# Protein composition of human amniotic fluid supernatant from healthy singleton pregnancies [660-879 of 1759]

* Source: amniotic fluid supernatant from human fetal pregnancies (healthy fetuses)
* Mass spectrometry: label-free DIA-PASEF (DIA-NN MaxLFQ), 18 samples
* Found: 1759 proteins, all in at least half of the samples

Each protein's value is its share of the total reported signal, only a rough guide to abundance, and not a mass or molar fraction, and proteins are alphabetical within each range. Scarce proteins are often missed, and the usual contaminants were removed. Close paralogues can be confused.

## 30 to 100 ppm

| symbol | description |
| --- | --- |
| ABHD14B | Putative protein-lysine deacylase ABHD14B |
| ACE | Angiotensin-converting enzyme |
| ACP3 | Prostatic acid phosphatase |
| ACTR2 | Actin-related protein 2 |
| ADAM15 | Disintegrin and metalloproteinase domain-containing protein 15 |
| ADAM9 | Disintegrin and metalloproteinase domain-containing protein 9 |
| ADAMTS2 | A disintegrin and metalloproteinase with thrombospondin motifs 2 |
| ADAMTS5 | A disintegrin and metalloproteinase with thrombospondin motifs 5 |
| ADGRL1 | Adhesion G protein-coupled receptor L1 |
| AHCY | Adenosylhomocysteinase |
| AKR1A1 | Aldo-keto reductase family 1 member A1 |
| ANG | Angiogenin |
| ANXA11 | Annexin A11 |
| ANXA13 | Annexin A13 |
| ANXA3 | Annexin A3 |
| APOC3 | Apolipoprotein C-III |
| ARF4 | ADP-ribosylation factor 4 |
| ARPC2 | Actin-related protein 2/3 complex subunit 2 |
| ARPC4 | Actin-related protein 2/3 complex subunit 4 |
| B3GNT2 | N-acetyllactosaminide beta-1,3-N-acetylglucosaminyltransferase 2 |
| B3GNT7 | UDP-GlcNAc:betaGal beta-1,3-N-acetylglucosaminyltransferase 7 |
| B4GAT1 | Beta-1,4-glucuronyltransferase 1 |
| BASP1 | Brain acid soluble protein 1 |
| BCAM | Basal cell adhesion molecule |
| BLMH | Bleomycin hydrolase |
| BLVRB | Flavin reductase (NADPH) |
| BPGM | Bisphosphoglycerate mutase |
| BSG | Basigin |
| CADM1 | Cell adhesion molecule 1 |
| CANX | Calnexin |
| CAPN2 | Calpain-2 catalytic subunit |
| CAPZA2/CAPZA1 | F-actin-capping protein subunit alpha-2 |
| CAT | Catalase |
| CCL15 | C-C motif chemokine 15 |
| CD55 | Complement decay-accelerating factor |
| CD84 | SLAM family member 5 |
| CD99L2 | CD99 antigen-like protein 2 |
| CDHR5 | Cadherin-related family member 5 |
| CFHR4 | Complement factor H-related protein 4 |
| CFP | Properdin |
| CHRD | Chordin |
| CKB | Creatine kinase B-type |
| CLEC14A | C-type lectin domain family 14 member A |
| CLIC4 | Chloride intracellular channel protein 4 |
| CLIC6 | Chloride intracellular channel protein 6 |
| CLMP | CXADR-like membrane protein |
| CLPS | Colipase |
| CLTC | Clathrin heavy chain 1 |
| CNPY2 | Protein canopy homolog 2 |
| CNTN1 | Contactin-1 |
| CNTN6 | Contactin-6 |
| COL21A1 | Collagen alpha-1(XXI) chain |
| COL4A1/COL4A5 | Collagen alpha-1(IV) chain |
| CPN1 | Carboxypeptidase N catalytic chain |
| CSF1 | Macrophage colony-stimulating factor 1 |
| CSF1R | Macrophage colony-stimulating factor 1 receptor |
| CST2 | Cystatin-SA |
| CTSA | Lysosomal protective protein |
| CTSL | Procathepsin L |
| CUBN | Cubilin |
| DBI | Acyl-CoA-binding protein |
| DDR1 | Epithelial discoidin domain-containing receptor 1 |
| DEFB1 | Beta-defensin 1 |
| DLD | Dihydrolipoyl dehydrogenase, mitochondrial |
| DLK2 | Protein delta homolog 2 |
| EEF1G | Elongation factor 1-gamma |
| EFNB2 | Ephrin-B2 |
| EHD1 | EH domain-containing protein 1 |
| EMILIN2 | EMILIN-2 |
| ENDOD1 | Endonuclease domain-containing 1 protein |
| ENG | Endoglin |
| ENPEP | Glutamyl aminopeptidase |
| ENPP7 | Ectonucleotide pyrophosphatase/phosphodiesterase family member 7 |
| EPHA1 | Ephrin type-A receptor 1 |
| EPHB3 | Ephrin type-B receptor 3 |
| EVPL | Envoplakin |
| EXT1 | Exostosin-1 |
| F11R | Junctional adhesion molecule A |
| FAT4 | Protocadherin Fat 4 |
| FBLN7 | Fibulin-7 |
| FCGR3B/FCGR3A | Low affinity immunoglobulin gamma Fc region receptor III-B |
| FGFBP2 | Fibroblast growth factor-binding protein 2 |
| FGFR1 | Fibroblast growth factor receptor 1 |
| FKBP2 | Peptidyl-prolyl cis-trans isomerase FKBP2 |
| FOLR2 | Folate receptor beta |
| FUCA1 | Tissue alpha-L-fucosidase |
| FZD8 | Frizzled-8 |
| GAA | Lysosomal alpha-glucosidase |
| GALNT2 | Polypeptide N-acetylgalactosaminyltransferase 2 |
| GALNT6 | Polypeptide N-acetylgalactosaminyltransferase 6 |
| GANAB | Neutral alpha-glucosidase AB |
| GAS1 | Growth arrest-specific protein 1 |
| GAS6 | Growth arrest-specific protein 6 |
| GGH | Gamma-glutamyl hydrolase |
| GLO1 | Lactoylglutathione lyase |
| GLOD4 | Glyoxalase domain-containing protein 4 |
| GNA13 | Guanine nucleotide-binding protein subunit alpha-13 |
| GNAI2 | Guanine nucleotide-binding protein G(i) subunit alpha-2 |
| GNAS | Guanine nucleotide-binding protein G(s) subunit alpha isoforms XLas |
| GNB2 | Guanine nucleotide-binding protein G(I)/G(S)/G(T) subunit beta-2 |
| GNPTG | N-acetylglucosamine-1-phosphotransferase subunit gamma |
| GPC4 | Glypican-4 |
| GPLD1 | Phosphatidylinositol-glycan-specific phospholipase D |
| GPRC5B | G-protein coupled receptor family C group 5 member B |
| GPRC5C | G-protein coupled receptor family C group 5 member C |
| H3-7 | Histone H3-7 |
| HAPLN1 | Hyaluronan and proteoglycan link protein 1 |
| HEXA | Beta-hexosaminidase subunit alpha |
| HNRNPU | Heterogeneous nuclear ribonucleoprotein U |
| HTRA3 | Serine protease HTRA3 |
| IDH1 | Isocitrate dehydrogenase [NADP] cytoplasmic |
| IGFBPL1 | Insulin-like growth factor-binding protein-like 1 |
| IGHV1-3 | Immunoglobulin heavy variable 1-3 |
| IGHV3-73 | Immunoglobulin heavy variable 3-73 |
| IGKV1D-13/IGKV1-13 | Immunoglobulin kappa variable 1D-13 |
| IGKV6-21 | Immunoglobulin kappa variable 6-21 |
| IGLV3-9 | Immunoglobulin lambda variable 3-9 |
| INHA | Inhibin alpha chain |
| INHBA | Inhibin beta A chain |
| IQGAP1 | Ras GTPase-activating-like protein IQGAP1 |
| ITGA1 | Integrin alpha-1 |
| ITGB1 | Integrin beta-1 |
| JAM2 | Junctional adhesion molecule B |
| KLK11 | Kallikrein-11 |
| KRT7 | Keratin, type II cytoskeletal 7 |
| LAMB2 | Laminin subunit beta-2 |
| LAMB3 | Laminin subunit beta-3 |
| LCAT | Phosphatidylcholine-sterol acyltransferase |
| LMAN1 | Protein ERGIC-53 |
| LOXL1 | Lysyl oxidase homolog 1 |
| LRBA | Lipopolysaccharide-responsive and beige-like anchor protein |
| LSAMP | Limbic system-associated membrane protein |
| LY6D | Lymphocyte antigen 6D |
| MACROH2A1 | Core histone macro-H2A.1 |
| MANBA | Beta-mannosidase |
| MARCKS | Myristoylated alanine-rich C-kinase substrate |
| MASP1 | Mannan-binding lectin serine protease 1 |
| MELTF | Melanotransferrin |
| MET | Hepatocyte growth factor receptor |
| MGAT5 | Alpha-1,6-mannosylglycoprotein 6-beta-N-acetylglucosaminyltransferase A |
| MLEC | Malectin |
| MMP19 | Matrix metalloproteinase-19 |
| MMP23B | Matrix metalloproteinase-23 |
| MMP9 | Matrix metalloproteinase-9 |
| MMRN2 | Multimerin-2 |
| MRC1 | Macrophage mannose receptor 1 |
| MUC16 | Mucin-16 |
| MUC2 | Mucin-2 |
| MYH14 | Myosin-14 |
| MYL12B/MYL12A | Myosin regulatory light chain 12B |
| NAGK | N-acetyl-D-glucosamine kinase |
| NAGLU | Alpha-N-acetylglucosaminidase |
| NCCRP1 | F-box only protein 50 |
| NDRG1 | Protein NDRG1 |
| NEGR1 | Neuronal growth regulator 1 |
| NENF | Neudesin |
| NUCB2 | Nucleobindin-2 |
| OAF | Out at first protein homolog |
| OTUB1 | Ubiquitin thioesterase OTUB1 |
| PCBP1 | Poly(rC)-binding protein 1 |
| PDCD6 | Programmed cell death protein 6 |
| PDGFRB | Platelet-derived growth factor receptor beta |
| PDIA6 | Protein disulfide-isomerase A6 |
| PGD | 6-phosphogluconate dehydrogenase, decarboxylating |
| PGLYRP1 | Peptidoglycan recognition protein 1 |
| PLEC | Plectin |
| PRCP | Lysosomal Pro-X carboxypeptidase |
| PRDX5 | Peroxiredoxin-5, mitochondrial |
| PRSS27 | Serine protease 27 |
| PSG9 | Pregnancy-specific beta-1-glycoprotein 9 |
| PSMA1 | Proteasome subunit alpha type-1 |
| PTPRK | Receptor-type tyrosine-protein phosphatase kappa |
| PYCARD | Apoptosis-associated speck-like protein containing a CARD |
| RAB11A/RAB11B | Ras-related protein Rab-11A |
| RAB7A | Ras-related protein Rab-7a |
| RAC1 | Ras-related C3 botulinum toxin substrate 1 |
| RAP1B/RAP1A | Ras-related protein Rap-1b |
| RBP2 | Retinol-binding protein 2 |
| RCN3 | Reticulocalbin-3 |
| RNPEP | Aminopeptidase B |
| ROR2 | Tyrosine-protein kinase transmembrane receptor ROR2 |
| SCGB1D2 | Secretoglobin family 1D member 2 |
| SDF4 | 45 kDa calcium-binding protein |
| SEMA3B | Semaphorin-3B |
| SEMA7A | Semaphorin-7A |
| SERPINA10 | Protein Z-dependent protease inhibitor |
| SERPINB7 | Serpin B7 |
| SERPINB9 | Serpin B9 |
| SFTPA2/SFTPA1 | Pulmonary surfactant-associated protein A2 |
| SIGLEC5/SIGLEC14 | Sialic acid-binding Ig-like lectin 5 |
| SLC15A1 | Solute carrier family 15 member 1 |
| SLC22A9 | Organic anion transporter 7 |
| SLC6A19 | Sodium-dependent neutral amino acid transporter B(0)AT1 |
| SLURP2 | Secreted Ly-6/uPAR domain-containing protein 2 |
| SMPDL3B | Acid sphingomyelinase-like phosphodiesterase 3b |
| SOD2 | Superoxide dismutase [Mn], mitochondrial |
| STC1 | Stanniocalcin-1 |
| STOM | Stomatin |
| SVEP1 | Sushi, von Willebrand factor type A, EGF and pentraxin domain-containing protein 1 |
| TFF2 | Trefoil factor 2 |
| TFPI | Tissue factor pathway inhibitor |
| TFRC | Transferrin receptor protein 1 |
| TGFBR2 | TGF-beta receptor type-2 |
| TGOLN2 | Trans-Golgi network integral membrane protein 2 |
| THBS2 | Thrombospondin-2 |
| TMPRSS11B | Transmembrane protease serine 11B |
| TNFRSF12A | Tumor necrosis factor receptor superfamily member 12A |
| TNFRSF14 | Tumor necrosis factor receptor superfamily member 14 |
| TPD52L2 | Tumor protein D54 |
| TPM3/TPM2/TPM1/… | Tropomyosin alpha-3 chain |
| TPP1 | Tripeptidyl-peptidase 1 |
| TPT1 | Translationally-controlled tumor protein |
| TXNDC17 | Thioredoxin domain-containing protein 17 |
| UBE2V1/UBE2V2 | Ubiquitin-conjugating enzyme E2 variant 1 |
| UPK3BL1/UPK3BL2 | Uroplakin-3b-like protein 1 |
| VAT1 | Synaptic vesicle membrane protein VAT-1 homolog |
| VNN1 | Pantetheinase |
| WDR1 | WD repeat-containing protein 1 |
| WFDC1 | WAP four-disulfide core domain protein 1 |
| YWHAQ | 14-3-3 protein theta |